Title: Pseudomonas aeruginosa Nitrogen regulatory protein P-II 2 (glnK)

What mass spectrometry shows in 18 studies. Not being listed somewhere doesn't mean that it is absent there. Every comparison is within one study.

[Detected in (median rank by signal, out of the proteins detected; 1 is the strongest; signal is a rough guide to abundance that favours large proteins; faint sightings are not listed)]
  cultured cells | no. 180 of 2800 (14 studies, middle half 110 to 300)
  intracellular in epithelial cells (Pseudomonas aeruginosa with Homo sapiens) | no. 550 of 4200 (1 study)
  cultured cells (Pseudomonas aeruginosa with Pseudomonas phage phiKZ) | no. 460 of 3000 (2 studies, 420 to 510)
  pellicle biofilm | no. 500 of 1800 (1 study)
  cultured cells (Pseudomonas aeruginosa with Pseudomonas phage WCHPA-P1) | no. 1700 of 3400 (1 study)

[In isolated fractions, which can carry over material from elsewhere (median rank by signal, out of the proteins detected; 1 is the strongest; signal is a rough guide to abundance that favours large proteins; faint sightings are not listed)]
  cultured cells, soluble fraction | no. 250 of 2200 (1 study)

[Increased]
  hydrogen peroxide (2 h) vs untreated 2 h control [Pseudomonas aeruginosa clinical isolate LESB58 grown in cation-adjusted Mueller-Hinton broth]: 1.6× (n=4)

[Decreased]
  carbenicillin (4 h) vs untreated 4 h control [Pseudomonas aeruginosa clinical isolate LESB58 grown in cation-adjusted Mueller-Hinton broth]: 1.6× (n=4)
  nutrient-replete growth vs 48 h nitrogen starvation [Pseudomonas aeruginosa UCBPP-PA14 cells in MOPS minimal medium]: 4.3× (n=4)

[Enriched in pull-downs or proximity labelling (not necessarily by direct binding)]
  heme probe IW02 vs DMSO [probe-labelled, biotin-enriched proteins from Pseudomonas aeruginosa PAO1 cells]: 2.7× (n=4)